# Proteins captured by a biotinylated tricycloDNA phosphorothioate exon 51 splice-switching oligonucleotide from human DMD muscle cell lysate, compared with beads alone (1 to 262 of 788)

TricycloDNA (tcDNA) is a conformationally constrained nucleotide analogue used in antisense oligonucleotides. Here it forms a phosphorothioate splice-switching oligonucleotide that targets dystrophin exon 51 to restore a shortened but functional dystrophin in Duchenne muscular dystrophy. The biotinylated oligonucleotide was fixed to streptavidin beads and incubated with lysate from differentiated immortalized muscle cells from a Duchenne patient, and the bound proteins were compared with those retained by beads alone.

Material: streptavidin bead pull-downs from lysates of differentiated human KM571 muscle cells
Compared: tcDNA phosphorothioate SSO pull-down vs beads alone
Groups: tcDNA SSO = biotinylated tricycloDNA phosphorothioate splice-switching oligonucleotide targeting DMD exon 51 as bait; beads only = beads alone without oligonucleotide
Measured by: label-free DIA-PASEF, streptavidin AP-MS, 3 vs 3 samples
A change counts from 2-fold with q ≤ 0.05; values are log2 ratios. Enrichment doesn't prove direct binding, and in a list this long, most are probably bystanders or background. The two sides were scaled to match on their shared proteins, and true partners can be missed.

Of 1617 proteins compared, 788 were enriched.

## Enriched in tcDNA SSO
CIRBP (Cold-inducible RNA-binding protein): +5.2; SYNCRIP (Heterogeneous nuclear ribonucleoprotein Q): +5.1; FAM98A (Protein FAM98A): +5.0; GTF2I (General transcription factor II-I): +4.8; DHX9 (ATP-dependent RNA helicase A): +4.8; NONO (Non-POU domain-containing octamer-binding protein): +4.8; DDX3X (ATP-dependent RNA helicase DDX3X): +4.8; LRPPRC (Leucine-rich PPR motif-containing protein, mitochondrial): +4.6; SFPQ (Splicing factor, proline- and glutamine-rich): +4.6; DDX5 (Probable ATP-dependent RNA helicase DDX5): +4.5; RPS15A (Small ribosomal subunit protein uS8): +4.5; RPS19 (Small ribosomal subunit protein eS19): +4.5; G3BP1 (Ras GTPase-activating protein-binding protein 1): +4.4; ALYREF (THO complex subunit 4): +4.4; SRSF7 (Serine/arginine-rich splicing factor 7): +4.3; CAPRIN1 (Caprin-1): +4.3; SLIRP (SRA stem-loop-interacting RNA-binding protein, mitochondrial): +4.3; RPL26 (Large ribosomal subunit protein uL24): +4.3.
HNRNPU (Heterogeneous nuclear ribonucleoprotein U): +4.2; RPS4X (Small ribosomal subunit protein eS4, X isoform): +4.2; FUS (RNA-binding protein FUS): +4.1; ILF3 (Interleukin enhancer-binding factor 3): +4.1; CAMK2D (Calcium/calmodulin-dependent protein kinase type II subunit delta): +4.1; RPS10 (Small ribosomal subunit protein eS10): +4.0; DDX1 (ATP-dependent RNA helicase DDX1): +4.0; EWSR1 (RNA-binding protein EWS): +4.0; NCL (Nucleolin): +4.0; ATAD3A (ATPase family AAA domain-containing protein 3A): +4.0; RPL9 (Large ribosomal subunit protein uL6): +4.0; RPS3A (Small ribosomal subunit protein eS1): +3.9; PURB (Transcriptional regulator protein Pur-beta): +3.9; HNRNPA0 (Heterogeneous nuclear ribonucleoprotein A0): +3.9; RPS15 (Small ribosomal subunit protein uS19): +3.9; ILF2 (Interleukin enhancer-binding factor 2): +3.9; RPL11 (Large ribosomal subunit protein uL5): +3.9; RPS9 (Small ribosomal subunit protein uS4): +3.9.
HNRNPA2B1 (Heterogeneous nuclear ribonucleoproteins A2/B1): +3.9; RPS2 (Small ribosomal subunit protein uS5): +3.9; RPS16 (Small ribosomal subunit protein uS9): +3.9; RTCB (RNA-splicing ligase RtcB homolog): +3.9; RPS6 (Small ribosomal subunit protein eS6): +3.8; HNRNPA1 (Heterogeneous nuclear ribonucleoprotein A1): +3.8; KIF2A (Kinesin-like protein KIF2A): +3.8; RPS24 (Small ribosomal subunit protein eS24): +3.8; ARHGEF2 (Rho guanine nucleotide exchange factor 2): +3.8; TAF15 (TATA-binding protein-associated factor 2N): +3.8; KHDRBS1 (KH domain-containing, RNA-binding, signal transduction-associated protein 1): +3.7; DDX17 (Probable ATP-dependent RNA helicase DDX17): +3.7; RPS7 (Small ribosomal subunit protein eS7): +3.7; SRSF3 (Serine/arginine-rich splicing factor 3): +3.7; EIF2B4 (Translation initiation factor eIF2B subunit delta): +3.7; RPS11 (Small ribosomal subunit protein uS17): +3.7; RPL19 (Large ribosomal subunit protein eL19): +3.7; SERBP1 (SERPINE1 mRNA-binding protein 1): +3.6.
MRPS27 (Small ribosomal subunit protein mS27): +3.6; PABPC4 (Polyadenylate-binding protein 4): +3.6; RPL37 (Large ribosomal subunit protein eL37): +3.6; RPL17 (Large ribosomal subunit protein uL22): +3.6; RPL35 (Large ribosomal subunit protein uL29): +3.6; CEP170 (Centrosomal protein of 170 kDa): +3.6; RPS5 (Small ribosomal subunit protein uS7): +3.5; YBX3 (Y-box-binding protein 3): +3.5; SNRPB (Small nuclear ribonucleoprotein-associated proteins B and B'): +3.5; FXR1 (RNA-binding protein FXR1): +3.5; CAVIN4 (Caveolae-associated protein 4): +3.5; SNRPA (U1 small nuclear ribonucleoprotein A): +3.5; JSRP1 (Junctional sarcoplasmic reticulum protein 1): +3.4; CAVIN1 (Caveolae-associated protein 1): +3.4; RPS13 (Small ribosomal subunit protein uS15): +3.4; MAGT1 (Dolichyl-diphosphooligosaccharide--protein glycosyltransferase subunit MAGT1): +3.4; RPS3 (Small ribosomal subunit protein uS3): +3.4; SNRPD2 (Small nuclear ribonucleoprotein Sm D2): +3.3.
SNRPGP15/SNRPG (Putative small nuclear ribonucleoprotein G-like protein 15): +3.3; PABPC1 (Polyadenylate-binding protein 1): +3.3; NUFIP2 (FMR1-interacting protein NUFIP2): +3.3; HNRNPA3 (Heterogeneous nuclear ribonucleoprotein A3): +3.2; RPL24 (Large ribosomal subunit protein eL24): +3.2; RPL36AL (Ribosomal protein eL42-like): +3.2; RPL27A (Large ribosomal subunit protein uL15): +3.2; RPL23A (Large ribosomal subunit protein uL23): +3.2; RPS18 (Small ribosomal subunit protein uS13): +3.1; HNRNPH1 (Heterogeneous nuclear ribonucleoprotein H): +3.1; RPL10 (Large ribosomal subunit protein uL16): +3.1; EIF3C (Eukaryotic translation initiation factor 3 subunit C): +3.1; RPL13 (Large ribosomal subunit protein eL13): +3.1; RPL30 (Large ribosomal subunit protein eL30): +3.1; RPS14 (Small ribosomal subunit protein uS11): +3.1; FLII (Protein flightless-1 homolog): +3.1; EIF3E (Eukaryotic translation initiation factor 3 subunit E): +3.0; UBAP2L (Ubiquitin-associated protein 2-like): +3.0.
SRSF5 (Serine/arginine-rich splicing factor 5): +3.0; RPL29 (Large ribosomal subunit protein eL29): +3.0; ELAVL2 (ELAV-like protein 2): +3.0; COPA (Coatomer subunit alpha): +3.0; MACF1 (Microtubule-actin cross-linking factor 1, isoforms 1/2/3/4/5): +3.0; EIF3D (Eukaryotic translation initiation factor 3 subunit D): +3.0; CKAP4 (Cytoskeleton-associated protein 4): +3.0; DDX6 (Probable ATP-dependent RNA helicase DDX6): +2.9; DPM1 (Dolichol-phosphate mannosyltransferase subunit 1): +2.9; HNRNPD (Heterogeneous nuclear ribonucleoprotein D0): +2.9; EIF3A (Eukaryotic translation initiation factor 3 subunit A): +2.9; PLEC (Plectin): +2.8; EIF3F (Eukaryotic translation initiation factor 3 subunit F): +2.8; RPL36A (Large ribosomal subunit protein eL42): +2.8; RPS20 (Small ribosomal subunit protein uS10): +2.8; RPS8 (Small ribosomal subunit protein eS8): +2.8; HNRNPH3 (Heterogeneous nuclear ribonucleoprotein H3): +2.8; RPL23 (Large ribosomal subunit protein uL14): +2.8.
GPNMB (Transmembrane glycoprotein NMB): +2.8; BCKDK (Branched-chain alpha-ketoacid dehydrogenase kinase): +2.8; HNRNPM (Heterogeneous nuclear ribonucleoprotein M): +2.7; PURA (Transcriptional activator protein Pur-alpha): +2.7; LSM12 (Protein LSM12): +2.7; SRP72 (Signal recognition particle subunit SRP72): +2.7; RPL13A (Large ribosomal subunit protein uL13): +2.7; RPL31 (Large ribosomal subunit protein eL31): +2.6; GLG1 (Golgi apparatus protein 1): +2.6; DCLK1 (Serine/threonine-protein kinase DCLK1): +2.6; PFKM (ATP-dependent 6-phosphofructokinase, muscle type): +2.6; EIF3L (Eukaryotic translation initiation factor 3 subunit L): +2.6; RPL34 (Large ribosomal subunit protein eL34): +2.6; KCTD12 (BTB/POZ domain-containing protein KCTD12): +2.6; RPS17 (Small ribosomal subunit protein eS17): +2.5; RPL18A (Large ribosomal subunit protein eL20): +2.5; EIF3M (Eukaryotic translation initiation factor 3 subunit M): +2.5; DES (Desmin): +2.5.
RPL28 (Large ribosomal subunit protein eL28): +2.5; LRRFIP1 (Leucine-rich repeat flightless-interacting protein 1): +2.5; RPL35A (Large ribosomal subunit protein eL33): +2.5; RPS23 (Small ribosomal subunit protein uS12): +2.5; RPS26 (Small ribosomal subunit protein eS26): +2.5.

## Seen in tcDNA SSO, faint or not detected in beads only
G3BP2 (Ras GTPase-activating protein-binding protein 2): 3/3 replicates; HNRNPR (Heterogeneous nuclear ribonucleoprotein R): 3/3 replicates; SNRNP70 (U1 small nuclear ribonucleoprotein 70 kDa): 3/3 replicates; HNRNPH2 (Heterogeneous nuclear ribonucleoprotein H2): 3/3 replicates; XRN2 (5'-3' exoribonuclease 2): 3/3 replicates; RNMT (mRNA cap guanine-N(7) methyltransferase): 3/3 replicates; ELAVL1 (ELAV-like protein 1): 3/3 replicates; STRBP (Spermatid perinuclear RNA-binding protein): 3/3 replicates; FAM120A (Constitutive coactivator of PPAR-gamma-like protein 1): 3/3 replicates.
PRRC2C (Protein PRRC2C): 3/3 replicates; LSM14A (Protein LSM14 homolog A): 3/3 replicates; MRPS7 (Small ribosomal subunit protein uS7m): 3/3 replicates; MRPS15 (Small ribosomal subunit protein uS15m): 3/3 replicates; DDX3Y (ATP-dependent RNA helicase DDX3Y): 3/3 replicates; PLOD1 (Procollagen-lysine,2-oxoglutarate 5-dioxygenase 1): 3/3 replicates; GIGYF2 (GRB10-interacting GYF protein 2): 3/3 replicates; MRPS11 (Small ribosomal subunit protein uS11m): 3/3 replicates; CLCN7 (H(+)/Cl(-) exchange transporter 7): 3/3 replicates.
LARP4 (La-related protein 4): 3/3 replicates; STAU1 (Double-stranded RNA-binding protein Staufen homolog 1): 3/3 replicates; HNRNPUL1 (Heterogeneous nuclear ribonucleoprotein U-like protein 1): 3/3 replicates; NFIC (Nuclear factor 1 C-type): 3/3 replicates; MOGS (Mannosyl-oligosaccharide glucosidase): 3/3 replicates; RPA1 (Replication protein A 70 kDa DNA-binding subunit): 3/3 replicates; DAP3 (Small ribosomal subunit protein mS29): 3/3 replicates; SBF1 (Myotubularin-related protein 5): 3/3 replicates; TRA2B (Transformer-2 protein homolog beta): 3/3 replicates.
NUMBL (Numb-like protein): 3/3 replicates; USP10 (Ubiquitin carboxyl-terminal hydrolase 10): 3/3 replicates; FARSA (Phenylalanine--tRNA ligase alpha subunit): 3/3 replicates; MAP7D1 (MAP7 domain-containing protein 1): 3/3 replicates; LARP1 (La-related protein 1): 3/3 replicates; MRPS28 (Small ribosomal subunit protein bS1m): 3/3 replicates; MPG (DNA-3-methyladenine glycosylase): 3/3 replicates; ARMCX1 (Armadillo repeat-containing X-linked protein 1): 3/3 replicates; PPFIBP1 (Liprin-beta-1): 3/3 replicates.
FECH (Ferrochelatase, mitochondrial): 3/3 replicates; COLGALT1 (Procollagen galactosyltransferase 1): 3/3 replicates; TBC1D1 (TBC1 domain family member 1): 3/3 replicates; PRRC2A (Protein PRRC2A): 3/3 replicates; OBSL1 (Obscurin-like protein 1): 3/3 replicates; TRIM3 (Tripartite motif-containing protein 3): 3/3 replicates; SPATS2L (SPATS2-like protein): 3/3 replicates; ASCC3 (Activating signal cointegrator 1 complex subunit 3): 3/3 replicates; PRPF31 (U4/U6 small nuclear ribonucleoprotein Prp31): 3/3 replicates.
PRPF19 (Pre-mRNA-processing factor 19): 3/3 replicates; SGPL1 (Sphingosine-1-phosphate lyase 1): 3/3 replicates; SNRPD1 (Small nuclear ribonucleoprotein Sm D1): 3/3 replicates; MARK2 (Serine/threonine-protein kinase MARK2): 3/3 replicates; HNRNPUL2 (Heterogeneous nuclear ribonucleoprotein U-like protein 2): 3/3 replicates; NOB1 (RNA-binding protein NOB1): 3/3 replicates; SAFB (Scaffold attachment factor B1): 3/3 replicates; DHX30 (ATP-dependent RNA helicase DHX30): 3/3 replicates; PTCD3 (Small ribosomal subunit protein mS39): 3/3 replicates.
CSNK1A1 (Casein kinase I isoform alpha): 3/3 replicates; ASCC2 (Activating signal cointegrator 1 complex subunit 2): 3/3 replicates; PATL1 (Protein PAT1 homolog 1): 3/3 replicates; MRPS16 (Small ribosomal subunit protein bS16m): 3/3 replicates; HNRNPLL (Heterogeneous nuclear ribonucleoprotein L-like): 3/3 replicates; LARP4B (La-related protein 4B): 3/3 replicates; DHX36 (ATP-dependent DNA/RNA helicase DHX36): 3/3 replicates; SEMA3C (Semaphorin-3C): 3/3 replicates; KIF1C (Kinesin-like protein KIF1C): 3/3 replicates.
MICU1 (Calcium uptake protein 1, mitochondrial): 3/3 replicates; UBTF (Nucleolar transcription factor 1): 3/3 replicates; PSPC1 (Paraspeckle component 1): 3/3 replicates; DIMT1 (Dimethyladenosine transferase): 3/3 replicates; CLASP1 (CLIP-associating protein 1): 3/3 replicates; TJP2 (Tight junction protein 2): 3/3 replicates; MRPS31 (Small ribosomal subunit protein mS31): 3/3 replicates; EIF3G (Eukaryotic translation initiation factor 3 subunit G): 3/3 replicates; THRAP3 (Thyroid hormone receptor-associated protein 3): 3/3 replicates.
AK5 (Adenylate kinase isoenzyme 5): 3/3 replicates; C11orf98 (Uncharacterized protein C11orf98): 3/3 replicates; STARD13 (StAR-related lipid transfer protein 13): 3/3 replicates; CCN1 (CCN family member 1): 3/3 replicates; TARDBP (TAR DNA-binding protein 43): 3/3 replicates; NXF1 (Nuclear RNA export factor 1): 3/3 replicates; STAC3 (SH3 and cysteine-rich domain-containing protein 3): 3/3 replicates; COQ8A (Atypical kinase COQ8A, mitochondrial): 3/3 replicates; GRAMD2B (GRAM domain-containing protein 2B): 3/3 replicates.
PLEKHA6 (Pleckstrin homology domain-containing family A member 6): 3/3 replicates; HNRNPAB (Heterogeneous nuclear ribonucleoprotein A/B): 3/3 replicates; FAM98B (Protein FAM98B): 3/3 replicates; MATR3 (Matrin-3): 3/3 replicates; COL18A1 (Collagen alpha-1(XVIII) chain): 3/3 replicates; POLDIP3 (Polymerase delta-interacting protein 3): 3/3 replicates; PNPLA6 (Patatin-like phospholipase domain-containing protein 6): 3/3 replicates; MRPL22 (Large ribosomal subunit protein uL22m): 3/3 replicates; MRPL58 (Large ribosomal subunit protein mL62): 3/3 replicates.
MRPS25 (Small ribosomal subunit protein mS25): 3/3 replicates; SLAIN2 (SLAIN motif-containing protein 2): 3/3 replicates; AVEN (Cell death regulator Aven): 3/3 replicates; SART3 (Spliceosome associated factor 3, U4/U6 recycling protein): 3/3 replicates; MRPS2 (Small ribosomal subunit protein uS2m): 3/3 replicates; DECR2 (Peroxisomal 2,4-dienoyl-CoA reductase [(3E)-enoyl-CoA-producing]): 3/3 replicates; ATP6V1D (V-type proton ATPase subunit D): 3/3 replicates; KANK2 (KN motif and ankyrin repeat domain-containing protein 2): 3/3 replicates; GIT2 (ARF GTPase-activating protein GIT2): 3/3 replicates.
EIF4E2 (Eukaryotic translation initiation factor 4E type 2): 3/3 replicates; MRPL11 (Large ribosomal subunit protein uL11m): 3/3 replicates; FAM120C (Constitutive coactivator of PPAR-gamma-like protein 2): 3/3 replicates; ABCF2 (ATP-binding cassette sub-family F member 2): 3/3 replicates; MRPS24 (Small ribosomal subunit protein uS3m): 3/3 replicates; MRPS26 (Small ribosomal subunit protein mS26): 3/3 replicates; LSM14B (Protein LSM14 homolog B): 3/3 replicates; PDF (Peptide deformylase, mitochondrial): 3/3 replicates; MRPS12 (Small ribosomal subunit protein uS12m): 3/3 replicates.
DDX28 (Probable ATP-dependent RNA helicase DDX28): 3/3 replicates; MRPS9 (Small ribosomal subunit protein uS9m): 3/3 replicates; PRKD1 (Serine/threonine-protein kinase D1): 3/3 replicates; LAMC1 (Laminin subunit gamma-1): 3/3 replicates; ATXN2 (Ataxin-2): 3/3 replicates; NFIX (Nuclear factor 1 X-type): 3/3 replicates; SUN2 (SUN domain-containing protein 2): 3/3 replicates; IGF2 (Insulin-like growth factor 2): 3/3 replicates; SH3PXD2A (SH3 and PX domain-containing protein 2A): 3/3 replicates.
UBASH3B (Ubiquitin-associated and SH3 domain-containing protein B): 3/3 replicates; RAB11FIP5 (Rab11 family-interacting protein 5): 3/3 replicates; PARD3 (Partitioning defective 3 homolog): 3/3 replicates; PXDN (Peroxidasin homolog): 3/3 replicates; DBR1 (Lariat debranching enzyme): 3/3 replicates; SRP68 (Signal recognition particle subunit SRP68): 3/3 replicates; PTPN21 (Tyrosine-protein phosphatase non-receptor type 21): 3/3 replicates; AP1G1 (AP-1 complex subunit gamma-1): 3/3 replicates; RPA2 (Replication protein A 32 kDa subunit): 3/3 replicates.
LEMD2 (LEM domain-containing protein 2): 3/3 replicates; MRPL14 (Large ribosomal subunit protein uL14m): 3/3 replicates; MRPS21 (Small ribosomal subunit protein bS21m): 3/3 replicates; NOP9 (Nucleolar protein 9): 3/3 replicates; CCDC9B (Coiled-coil domain-containing protein 9B): 3/3 replicates.

CIRBP, hnRNP Q (SYNCRIP), DHX9, NONO, SFPQ and the FET-family proteins FUS and EWSR1 rank among the strongest binders, alongside ILF3, nucleolin and many ribosomal proteins. Mitochondrial RNA-binding proteins such as LRPPRC and SLIRP are also captured, which in lysate does not imply that the oligonucleotide reaches mitochondria in living cells.